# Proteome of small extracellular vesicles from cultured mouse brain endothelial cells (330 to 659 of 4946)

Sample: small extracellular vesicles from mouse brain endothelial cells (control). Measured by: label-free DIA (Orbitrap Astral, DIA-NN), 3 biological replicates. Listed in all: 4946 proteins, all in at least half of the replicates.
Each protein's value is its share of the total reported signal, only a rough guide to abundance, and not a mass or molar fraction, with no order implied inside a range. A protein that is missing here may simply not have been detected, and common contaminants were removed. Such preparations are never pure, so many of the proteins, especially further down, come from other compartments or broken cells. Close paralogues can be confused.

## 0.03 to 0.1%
Abcb1b (ATP-dependent translocase ABCB1): usual location: cell membrane and apical cell membrane; Abcf1 (ATP-binding cassette sub-family F member 1): usual location: cytoplasm and nucleus; Abi1 (Abl interactor 1): usual location: cytoplasm and nucleus; Actl6a (Actin-like protein 6A): usual location: nucleus; Actn1 (Alpha-actinin-1): usual location: cytoplasm and cytoskeleton; Actr2 (Actin-related protein 2): usual location: cytoplasm and cytoskeleton; Actr3 (Actin-related protein 3): usual location: cytoplasm and cytoskeleton; Adam10 (Disintegrin and metalloproteinase domain-containing protein 10): usual location: cell membrane and Golgi; Agrn (Agrin): usual location: synapse and cell membrane; Ahcy (Adenosylhomocysteinase): usual location: cytoplasm and melanosome; Ahsa1 (Activator of 90 kDa heat shock protein ATPase homolog 1): usual location: cytoplasm and cytosol; Akr1b1 (Aldo-keto reductase family 1 member B1): usual location: cytoplasm; Ano6 (Anoctamin-6): usual location: cell membrane; Anxa11 (Annexin A11): usual location: cytoplasm and melanosome; Anxa4 (Annexin A4): usual location: zymogen granule membrane; Apex1 (DNA repair nuclease/redox regulator APEX1): usual location: nucleus and nucleolus; Arhgdia (Rho GDP-dissociation inhibitor 1): usual location: cytoplasm; Arsa (Arylsulfatase A): usual location: endoplasmic reticulum and lysosome.
Atg7 (Ubiquitin-like modifier-activating enzyme ATG7): usual location: cytoplasm and preautophagosomal structure; Atic (Bifunctional purine biosynthesis protein ATIC): usual location: cytoplasm and cytosol; B2m (Beta-2-microglobulin): usual location: secreted; C1qtnf5 (Complement C1q tumor necrosis factor-related protein 5): usual location: secreted; Cad (Multifunctional protein CAD): usual location: cytoplasm and nucleus; Camk2d (Calcium/calmodulin-dependent protein kinase type II subunit delta): usual location: cell membrane and sarcolemma; Cap1 (Adenylyl cyclase-associated protein 1): usual location: cell membrane; Capg (Macrophage-capping protein): usual location: nucleus and cytoplasm; Capza1 (F-actin-capping protein subunit alpha-1): usual location: cytoplasm and cytoskeleton; Capzb (F-actin-capping protein subunit beta): usual location: cytoplasm and cytoskeleton; Cd109 (CD109 antigen): usual location: cell membrane; Cd47 (Leukocyte surface antigen CD47): usual location: cell membrane; Cdc42 (Cell division control protein 42 homolog): usual location: cell membrane and midbody; Cdc42bpa (Serine/threonine-protein kinase MRCK alpha): usual location: cytoplasm and cell projection; Cdh2 (Cadherin-2): usual location: cell membrane and sarcolemma; Cdk17 (Cyclin-dependent kinase 17); Cfh (Complement factor H): usual location: secreted; Clic4 (Chloride intracellular channel protein 4): usual location: cytoplasm and cytoskeleton.
Cndp2 (Cytosolic non-specific dipeptidase): usual location: cytoplasm; Cnn3 (Calponin-3); Col12a1 (Collagen alpha-1(XII) chain): usual location: secreted and extracellular space; Col4a2 (Collagen alpha-2(IV) chain): usual location: secreted and extracellular space; Copb1 (Coatomer subunit beta): usual location: cytoplasm and Golgi; Cops6 (COP9 signalosome complex subunit 6): usual location: cytoplasm and nucleus; Cpe (Carboxypeptidase E): usual location: cytoplasmic vesicle and secretory vesicle; Cpne1 (Copine-1): usual location: nucleus and cytoplasm; Cpne2 (Copine-2): usual location: cytoplasm and nucleus; Cs (Citrate synthase, mitochondrial): usual location: mitochondrion; Cyfip1 (Cytoplasmic FMR1-interacting protein 1): usual location: cytoplasm and perinuclear region; Dars1 (Aspartate--tRNA ligase, cytoplasmic): usual location: cytoplasm; Ddx39b (Spliceosome RNA helicase Ddx39b): usual location: nucleus and cytoplasm; Ddx3x (ATP-dependent RNA helicase DDX3X): usual location: cell membrane and nucleus; Ddx5 (Probable ATP-dependent RNA helicase DDX5): usual location: nucleus and nucleolus; Dglucy (D-glutamate cyclase, mitochondrial): usual location: mitochondrion; Dhx15 (ATP-dependent RNA helicase DHX15): usual location: nucleus and nucleolus; Dnaja1 (DnaJ homolog subfamily A member 1): usual location: membrane and cytoplasm.
Dnajc13 (DnaJ heat shock protein family (Hsp40) member C13); Dock7 (Dedicator of cytokinesis protein 7): usual location: cell projection and axon; Dysf (Dysferlin): usual location: cell membrane and sarcolemma; Ehd3 (EH domain-containing protein 3): usual location: recycling endosome membrane and cell membrane; Eif3a (Eukaryotic translation initiation factor 3 subunit A): usual location: cytoplasm and cytoskeleton; Eif3c (Eukaryotic translation initiation factor 3 subunit C): usual location: cytoplasm; Eif3f (Eukaryotic translation initiation factor 3 subunit F): usual location: cytoplasm; Elavl1 (ELAV-like protein 1): usual location: cytoplasm and nucleus; Eng (Endoglin): usual location: cell membrane; Esam (Endothelial cell-selective adhesion molecule): usual location: cell junction and adherens junction; Esyt2 (Extended synaptotagmin-2): usual location: cell membrane and endoplasmic reticulum; Ewsr1 (RNA-binding protein EWS): usual location: nucleus and cytoplasm; Exoc4 (Exocyst complex component 4): usual location: midbody and midbody ring; Ezr (Ezrin): usual location: apical cell membrane and cell projection; F10 (Coagulation factor X): usual location: secreted; F11r (Junctional adhesion molecule A): usual location: cell junction and tight junction; Far1 (Fatty acyl-CoA reductase 1): usual location: peroxisome; Farsb (Phenylalanine--tRNA ligase beta subunit): usual location: cytoplasm.
Fbln2 (Fibulin-2): usual location: secreted and extracellular space; Fermt2 (Fermitin family homolog 2): usual location: cytoplasm and cell cortex; Fkbp1a (Peptidyl-prolyl cis-trans isomerase FKBP1A): usual location: cytoplasm and cytosol; Flot1 (Flotillin-1): usual location: cell membrane and endosome; Fmr1 (Fragile X messenger ribonucleoprotein 1): usual location: cytoplasm and cytoplasmic ribonucleoprotein granule; Frmd4a (FERM domain-containing protein 4A): usual location: cytoplasm and cytoskeleton; Gapdhs (Glyceraldehyde-3-phosphate dehydrogenase, testis-specific): usual location: cytoplasm; Gars1 (Glycine--tRNA ligase): usual location: cytoplasm and mitochondrion; Gas7 (Growth arrest-specific protein 7): usual location: cytoplasm; Gclm (Glutamate--cysteine ligase regulatory subunit); Gcn1 (Stalled ribosome sensor GCN1): usual location: cytoplasm; Gimap4 (GTPase IMAP family member 4): usual location: cytoplasm and cytosol; Gng5 (Guanine nucleotide-binding protein G(I)/G(S)/G(O) subunit gamma-5): usual location: cell membrane; Got1 (Aspartate aminotransferase, cytoplasmic): usual location: cytoplasm; Gsto1 (Glutathione S-transferase omega-1): usual location: cytoplasm and cytosol; Gstt3 (Glutathione S-transferase theta-3): usual location: cytoplasm; H1-4 (Histone H1.4): usual location: nucleus and chromosome; H2-L (H-2 class I histocompatibility antigen, L-D alpha chain): usual location: membrane.
Heatr5a (HEAT repeat-containing protein 5A); Hexa (Beta-hexosaminidase subunit alpha): usual location: lysosome; Hnrnpll (Heterogeneous nuclear ribonucleoprotein L-like); Hspg2 (Basement membrane-specific heparan sulfate proteoglycan core protein): usual location: secreted and extracellular space; Ilk (Scaffold protein ILK): usual location: cell junction and focal adhesion; Itga5 (Integrin alpha-5): usual location: cell membrane and cell junction; Itgav (Integrin alpha-V): usual location: cell membrane and cell junction; Kif11 (Kinesin-like protein KIF11): usual location: cytoplasm and cytoskeleton; Kpna3 (Importin subunit alpha-4): usual location: cytoplasm and nucleus; Kpnb1 (Importin subunit beta-1): usual location: cytoplasm and nucleus; Lama4 (Laminin subunit alpha-4): usual location: secreted and extracellular space; Lamb2 (Laminin subunit beta-2): usual location: secreted and extracellular space; Lamc1 (Laminin subunit gamma-1): usual location: secreted and extracellular space; Lamtor1 (Ragulator complex protein LAMTOR1): usual location: lysosome and late endosome membrane; Lap3 (Cytosol aminopeptidase): usual location: cytoplasm; Lipa (Lysosomal acid lipase/cholesteryl ester hydrolase): usual location: lysosome; Loxl3 (Lysyl oxidase homolog 3): usual location: secreted and extracellular space; Lrp1 (Prolow-density lipoprotein receptor-related protein 1): usual location: cell membrane and membrane.
Lrp6 (Low-density lipoprotein receptor-related protein 6): usual location: cell membrane and endoplasmic reticulum; Ltn1 (E3 ubiquitin-protein ligase listerin): usual location: cytoplasm and cytosol; Man1a1 (Mannosyl-oligosaccharide 1,2-alpha-mannosidase IA): usual location: Golgi; Man2a1 (Alpha-mannosidase 2): usual location: Golgi; Man2b2 (Epididymis-specific alpha-mannosidase): usual location: secreted; Map4 (Microtubule-associated protein 4): usual location: cytoplasm and cytoskeleton; Mapk3 (Mitogen-activated protein kinase 3): usual location: cytoplasm and nucleus; Mars1 (Methionine--tRNA ligase, cytoplasmic): usual location: cytoplasm and cytosol; Mcm4 (DNA replication licensing factor MCM4): usual location: nucleus and chromosome; Mms19 (MMS19 nucleotide excision repair protein homolog): usual location: nucleus and cytoplasm; Mvb12a (Multivesicular body subunit 12A): usual location: cytoplasm and cytoskeleton; Myl12b (Myosin regulatory light chain 12B); Myo1c (Unconventional myosin-Ic): usual location: cytoplasm and nucleus; Naglu (Alpha-N-acetylglucosaminidase); Nap1l4 (Nucleosome assembly protein 1-like 4): usual location: nucleus and cytoplasm; Napsa (Napsin-A): usual location: secreted; Nckap1 (Nck-associated protein 1): usual location: cell membrane and cell projection; Ncl (Nucleolin): usual location: nucleus and nucleolus.
Ndst1 (Bifunctional heparan sulfate N-deacetylase/N-sulfotransferase 1): usual location: Golgi; Nln (Neurolysin, mitochondrial): usual location: mitochondrion and cytoplasm; Nme2 (Nucleoside diphosphate kinase B): usual location: cytoplasm and cell projection; Notch1 (Neurogenic locus notch homolog protein 1): usual location: cell membrane and late endosome membrane; Nrdc (Nardilysin): usual location: mitochondrion and cell projection; Olfm1 (Noelin): usual location: secreted and synapse; Ostf1 (Osteoclast-stimulating factor 1): usual location: cytoplasm; P4hb (Protein disulfide-isomerase): usual location: endoplasmic reticulum and melanosome; Pacsin2 (Protein kinase C and casein kinase substrate in neurons protein 2): usual location: cytoplasm and cytoskeleton; Pak1ip1 (p21-activated protein kinase-interacting protein 1): usual location: nucleus and nucleolus; Pcbp1 (Poly(rC)-binding protein 1): usual location: nucleus and cytoplasm; Pcbp2 (Poly(rC)-binding protein 2): usual location: nucleus and cytoplasm; Pcid2 (PCI domain-containing protein 2): usual location: cytoplasm and nucleus; Pcmt1 (Protein-L-isoaspartate(D-aspartate) O-methyltransferase): usual location: cytoplasm and cytosol; Pcna (Proliferating cell nuclear antigen): usual location: nucleus; Pdcd6 (Programmed cell death protein 6): usual location: endoplasmic reticulum and cytoplasmic vesicle; Pfkp (ATP-dependent 6-phosphofructokinase, platelet type): usual location: cytoplasm; Pgam1 (Phosphoglycerate mutase 1).
Phgdh (D-3-phosphoglycerate dehydrogenase); Pi4k2b (Phosphatidylinositol 4-kinase type 2-beta): usual location: cytoplasm and cytosol; Plec (Plectin): usual location: cytoplasm and cytoskeleton; Plscr3 (Phospholipid scramblase 3): usual location: mitochondrion and nucleus; Ppa1 (Inorganic pyrophosphatase): usual location: cytoplasm; Ppie (Peptidyl-prolyl cis-trans isomerase E): usual location: nucleus; Ppp1ca (Serine/threonine-protein phosphatase PP1-alpha catalytic subunit): usual location: cytoplasm and nucleus; Ppp2r1a (Serine/threonine-protein phosphatase 2A 65 kDa regulatory subunit A alpha isoform): usual location: cytoplasm and nucleus; Prdx2 (Peroxiredoxin-2): usual location: cytoplasm; Psma2 (Proteasome subunit alpha type-2): usual location: cytoplasm and nucleus; Psmb2 (Proteasome subunit beta type-2): usual location: cytoplasm and nucleus; Psmb3 (Proteasome subunit beta type-3): usual location: cytoplasm and nucleus; Psmb4 (Proteasome subunit beta type-4): usual location: cytoplasm and nucleus; Psmb7 (Proteasome subunit beta type-7): usual location: cytoplasm and nucleus; Psmc5 (26S proteasome regulatory subunit 8): usual location: cytoplasm and nucleus; Psmd2 (26S proteasome non-ATPase regulatory subunit 2); Psme4 (Proteasome activator complex subunit 4): usual location: cytoplasm and cytosol; Ptprb (Receptor-type tyrosine-protein phosphatase beta): usual location: membrane.
Pura (Transcriptional activator protein Pur-alpha): usual location: nucleus; Pxdn (Peroxidasin homolog): usual location: secreted and extracellular space; Rab11b (Ras-related protein Rab-11B): usual location: recycling endosome membrane and cytoplasmic vesicle; Rab31 (Ras-related protein Rab-31): usual location: early endosome and Golgi; Rab34 (Ras-related protein Rab-34): usual location: cytoplasm and Golgi; Rab39b (Ras-related protein Rab-39B): usual location: cell membrane and cytoplasmic vesicle membrane; Rab3gap2 (Rab3 GTPase-activating protein non-catalytic subunit): usual location: cytoplasm and endoplasmic reticulum; Rab5c (Ras-related protein Rab-5C): usual location: cell membrane and early endosome membrane; Rab6a (Ras-related protein Rab-6A): usual location: Golgi and cytoplasmic vesicle; Ralb (Ras-related protein Ral-B): usual location: cell membrane and midbody; Ralgapb (Ral GTPase-activating protein subunit beta); Ranbp2 (E3 SUMO-protein ligase RanBP2): usual location: nucleus and nuclear pore complex; Rars1 (Arginine--tRNA ligase, cytoplasmic): usual location: cytoplasm and cytosol; Rasip1 (Ras-interacting protein 1): usual location: cytoplasm and perinuclear region; Rftn1 (Raftlin): usual location: cell membrane and cytoplasm; Rif1 (Telomere-associated protein RIF1): usual location: nucleus and chromosome; Rigi (Antiviral innate immune response receptor RIG-I): usual location: cytoplasm and cell projection; Rnf213 (E3 ubiquitin-protein ligase RNF213): usual location: cytoplasm and cytosol.
Rpa1 (Replication protein A 70 kDa DNA-binding subunit): usual location: nucleus and pml body; Rpl10a (Large ribosomal subunit protein uL1): usual location: cytoplasm; Rpl11 (Large ribosomal subunit protein uL5): usual location: nucleus and nucleolus; Rpl13 (Large ribosomal subunit protein eL13): usual location: cytoplasm; Rpl18 (Large ribosomal subunit protein eL18): usual location: cytoplasm and cytosol; Rpl36 (Large ribosomal subunit protein eL36): usual location: cytoplasm and cytosol; Rpl5 (Large ribosomal subunit protein uL18): usual location: cytoplasm and nucleus; Rpl7a (Large ribosomal subunit protein eL8): usual location: cytoplasm; Rplp0 (Large ribosomal subunit protein uL10): usual location: nucleus and cytoplasm; Rps16 (Small ribosomal subunit protein uS9): usual location: cytoplasm and nucleus; Rps18 (Small ribosomal subunit protein uS13): usual location: cytoplasm; Rps20 (Small ribosomal subunit protein uS10): usual location: cytoplasm; Rps25 (Small ribosomal subunit protein eS25): usual location: cytoplasm; Rps26 (Small ribosomal subunit protein eS26): usual location: cytoplasm and cytosol; Rps5 (Small ribosomal subunit protein uS7): usual location: cytoplasm and nucleus; Rps6 (Small ribosomal subunit protein eS6): usual location: cytoplasm and nucleus; Rps6kb1 (Ribosomal protein S6 kinase beta-1): usual location: cytoplasm and synapse; Rps8 (Small ribosomal subunit protein eS8): usual location: cytoplasm and membrane.
Rrm1 (Ribonucleoside-diphosphate reductase large subunit): usual location: cytoplasm; S100a4 (Protein S100-A4): usual location: secreted and nucleus; S1pr1 (Sphingosine 1-phosphate receptor 1): usual location: cell membrane and endosome; Sar1b (Small COPII coat GTPase SAR1B): usual location: endoplasmic reticulum and Golgi; Sbds (Ribosome maturation protein SBDS): usual location: cytoplasm and nucleus; Sdcbp2 (Syntenin-2): usual location: cytoplasm and nucleus; Sec24d (SEC24 homolog D, COPII coat complex component); Seh1l (Nucleoporin SEH1): usual location: chromosome and centromere; Septin7 (Septin-7): usual location: cytoplasm and chromosome; Shc1 (SHC-transforming protein 1): usual location: cytoplasm and cell junction; Skic2 (Superkiller complex protein 2): usual location: nucleus and cytoplasm; Slc1a5 (Neutral amino acid transporter B(0)): usual location: cell membrane and melanosome; Slc38a7 (Sodium-coupled neutral amino acid transporter 7): usual location: lysosome and cell projection; Slc3a2 (Amino acid transporter heavy chain SLC3A2): usual location: apical cell membrane and cell membrane; Slc5a3 (Sodium/myo-inositol cotransporter): usual location: apical cell membrane and basolateral cell membrane; Smg9 (Nonsense-mediated mRNA decay factor SMG9); Smurf2 (E3 ubiquitin-protein ligase SMURF2): usual location: nucleus and cytoplasm; Sntb2 (Beta-2-syntrophin): usual location: membrane and cytoplasmic vesicle.
Snu13 (NHP2-like protein 1): usual location: nucleus and nucleolus; Spp1 (Osteopontin): usual location: secreted; Src (Proto-oncogene tyrosine-protein kinase Src): usual location: cell membrane and mitochondrion; Srgap2 (SLIT-ROBO Rho GTPase-activating protein 2): usual location: cell membrane and cell projection; Srpk1 (SRSF protein kinase 1): usual location: cytoplasm and nucleus; Srrt (Serrate RNA effector molecule homolog): usual location: nucleus and nucleoplasm; Stat1 (Signal transducer and activator of transcription 1): usual location: cytoplasm and nucleus; Tbc1d2b (TBC1 domain family member 2B): usual location: early endosome; Thbs4 (Thrombospondin-4): usual location: endoplasmic reticulum and sarcoplasmic reticulum; Timm50 (Mitochondrial import inner membrane translocase subunit TIM50): usual location: mitochondrion; Tmem87a (Transmembrane protein 87A): usual location: cell membrane and Golgi; Tpm3-rs7 (Tropomyosin 3, related sequence 7); Tpt1 (Translationally-controlled tumor protein): usual location: cytoplasm; Trim32 (E3 ubiquitin-protein ligase TRIM32): usual location: cytoplasm; Trmt112 (Multifunctional methyltransferase subunit TRM112-like protein): usual location: nucleus and nucleoplasm; Ttyh2 (Protein tweety homolog 2): usual location: cell membrane; Uba3 (NEDD8-activating enzyme E1 catalytic subunit); Ube3c (Ubiquitin-protein ligase E3C).
Vcan (Versican core protein): usual location: secreted and extracellular space; Vps16 (Vacuolar protein sorting-associated protein 16 homolog): usual location: late endosome membrane and lysosome; Vps33b (Vacuolar protein sorting-associated protein 33B): usual location: late endosome membrane and lysosome; Vps41 (Vacuolar protein sorting-associated protein 41 homolog): usual location: endosome membrane and late endosome membrane; Ywhag (14-3-3 protein gamma): usual location: cytoplasm and cytosol; Ywhaq (14-3-3 protein theta): usual location: cytoplasm; Zng1 (Zinc-regulated GTPase metalloprotein activator 1): usual location: nucleus.

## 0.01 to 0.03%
Aars1 (Alanine--tRNA ligase, cytoplasmic): usual location: cytoplasm and nucleus; Actr1a (Alpha-centractin): usual location: cytoplasm and cytoskeleton; Ankrd28 (Serine/threonine-protein phosphatase 6 regulatory ankyrin repeat subunit A): usual location: nucleus and nucleoplasm; Aprt (Adenine phosphoribosyltransferase): usual location: cytoplasm; Arap3 (Arf-GAP with Rho-GAP domain, ANK repeat and PH domain-containing protein 3): usual location: cytoplasm and cell membrane; Arf4 (ADP-ribosylation factor 4): usual location: Golgi and membrane; Arfgef2 (Brefeldin A-inhibited guanine nucleotide-exchange protein 2): usual location: cytoplasm and membrane; Arhgef7 (Rho guanine nucleotide exchange factor 7): usual location: cell junction and focal adhesion; Arl8a (ADP-ribosylation factor-like protein 8A): usual location: late endosome membrane and lysosome; Arpc3 (Actin-related protein 2/3 complex subunit 3): usual location: cytoplasm and cytoskeleton; Atp11a (Phospholipid-transporting ATPase IH): usual location: cell membrane and early endosome; Atp5f1a (ATP synthase F(1) complex subunit alpha, mitochondrial): usual location: mitochondrion and cell membrane; Atp6v1a (V-type proton ATPase catalytic subunit A): usual location: cytoplasm and cytosol; Capn5 (Calpain-5); Cdh13 (Cadherin-13): usual location: cell membrane and cytoplasm; Cgnl1 (Cingulin-like protein 1): usual location: cell junction and tight junction; Ckap5 (Cytoskeleton-associated protein 5): usual location: cytoplasm and cytoskeleton; Col6a1 (Collagen alpha-1(VI) chain): usual location: secreted and extracellular space; Comp (Cartilage oligomeric matrix protein): usual location: secreted and extracellular space; Cpsf6 (Cleavage and polyadenylation specificity factor subunit 6): usual location: nucleus and nucleoplasm; Crmp1 (Dihydropyrimidinase-related protein 1): usual location: cytoplasm and cytoskeleton; Ctnnb1 (Catenin beta-1): usual location: cytoplasm and nucleus; Ctsd (Cathepsin D): usual location: lysosome and melanosome.
Cyrib (CYFIP-related Rac1 interactor B): usual location: membrane and mitochondrion; Dcun1d3 (DCN1-like protein 3): usual location: cell membrane and cytoplasm; Dnajc10 (DnaJ homolog subfamily C member 10): usual location: endoplasmic reticulum; Dpysl2 (Dihydropyrimidinase-related protein 2): usual location: cytoplasm and cytosol; Emilin1 (EMILIN-1): usual location: secreted and extracellular space; Fat1 (FAT atypical cadherin 1); Flcn (Folliculin): usual location: lysosome and cytoplasm; Gak (Cyclin-G-associated kinase): usual location: cytoplasm and perinuclear region; Gna13 (Guanine nucleotide-binding protein subunit alpha-13): usual location: membrane and melanosome; Gprc5a (Retinoic acid-induced protein 3): usual location: cell membrane; Gstp1 (Glutathione S-transferase P 1): usual location: cytoplasm and mitochondrion; Gvin1 (Interferon-induced very large GTPase 1): usual location: cytoplasm and cytosol; H1-2 (Histone H1.2): usual location: nucleus and chromosome; Helz2 (3'-5' exoribonuclease HELZ2): usual location: cytoplasm; Hgsnat (Heparan-alpha-glucosaminide N-acetyltransferase): usual location: lysosome; Hint1 (Adenosine 5'-monophosphoramidase HINT1): usual location: cytoplasm and nucleus; Hnrnpa3 (Heterogeneous nuclear ribonucleoprotein A3): usual location: nucleus; Hnrnpk (Heterogeneous nuclear ribonucleoprotein K): usual location: cytoplasm and nucleus; Hp1bp3 (Heterochromatin protein 1-binding protein 3): usual location: nucleus and chromosome; Htra1 (Serine protease HTRA1): usual location: cell membrane and secreted; Ifih1 (Interferon-induced helicase C domain-containing protein 1): usual location: cytoplasm and nucleus; Kif2a (Kinesin-like protein KIF2A): usual location: cytoplasm and cytoskeleton; Lonp1 (Lon protease homolog, mitochondrial): usual location: mitochondrion.
Mcm7 (DNA replication licensing factor MCM7): usual location: nucleus and chromosome; Ncapd2 (Condensin complex subunit 1): usual location: nucleus and cytoplasm; Nectin3 (Nectin-3): usual location: cell membrane and postsynaptic cell membrane; Nudcd1 (NudC domain-containing protein 1): usual location: cytoplasm and nucleus; Nup107 (Nuclear pore complex protein Nup107): usual location: nucleus and nuclear pore complex; Osbp (Oxysterol-binding protein 1): usual location: cytoplasm and cytosol; Parp4 (Protein mono-ADP-ribosyltransferase PARP4): usual location: cytoplasm and nucleus; Pbk (Lymphokine-activated killer T-cell-originated protein kinase); Pdia3 (Protein disulfide-isomerase A3): usual location: endoplasmic reticulum and melanosome; Pfdn2 (Prefoldin subunit 2): usual location: nucleus and cytoplasm; Pgd (6-phosphogluconate dehydrogenase, decarboxylating): usual location: cytoplasm; Pgm1 (Phosphoglucomutase-1): usual location: cytoplasm; Pgrmc1 (Membrane-associated progesterone receptor component 1): usual location: microsome membrane and endoplasmic reticulum; Plekho2 (Pleckstrin homology domain-containing family O member 2); Polr3a (DNA-directed RNA polymerase subunit); Postn (Periostin): usual location: Golgi and secreted; Ppic (Peptidyl-prolyl cis-trans isomerase C): usual location: cytoplasm; Ppox (Protoporphyrinogen oxidase): usual location: mitochondrion; Prmt1 (Protein arginine N-methyltransferase 1): usual location: nucleus and nucleoplasm; Psmc3 (26S proteasome regulatory subunit 6A): usual location: cytoplasm and nucleus; Psmc6 (26S proteasome regulatory subunit 10B): usual location: cytoplasm and nucleus; Psmd13 (26S proteasome non-ATPase regulatory subunit 13); Psmd3 (26S proteasome non-ATPase regulatory subunit 3).
Pxn (Paxillin): usual location: cytoplasm and cytoskeleton; Rab1b (Ras-related protein Rab-1B): usual location: cytoplasm and membrane; Ripor1 (Rho family-interacting cell polarization regulator 1): usual location: cytoplasm and Golgi; Rpl12 (Large ribosomal subunit protein uL11): usual location: cytoplasm; Rtcb (RNA-splicing ligase RtcB homolog): usual location: nucleus and cytoplasm; Sbf2 (Myotubularin-related protein 13): usual location: cytoplasm and perinuclear region; Slc25a13 (Electrogenic aspartate/glutamate antiporter SLC25A13, mitochondrial): usual location: mitochondrion; Slc25a4 (ADP/ATP translocase 1): usual location: mitochondrion and membrane; Slc2a1 (Solute carrier family 2, facilitated glucose transporter member 1): usual location: cell membrane and photoreceptor inner segment; Slit2 (Slit homolog 2 protein): usual location: secreted; Snd1 (Staphylococcal nuclease domain-containing protein 1): usual location: cytoplasm and nucleus; Srp72 (Signal recognition particle subunit SRP72); Suclg2 (Succinate--CoA ligase [GDP-forming] subunit beta, mitochondrial): usual location: mitochondrion; Taldo1 (Transaldolase): usual location: nucleus and cytoplasm; Tpp1 (Tripeptidyl-peptidase 1): usual location: lysosome and melanosome; Tspan3 (Tetraspanin-3): usual location: membrane; Ube2m (NEDD8-conjugating enzyme Ubc12); Vps13c (Intermembrane lipid transfer protein VPS13C): usual location: mitochondrion and lipid droplet; Xpo6 (Exportin-6): usual location: nucleus and cytoplasm; Yes1 (Tyrosine-protein kinase Yes): usual location: cell membrane and cytoplasm.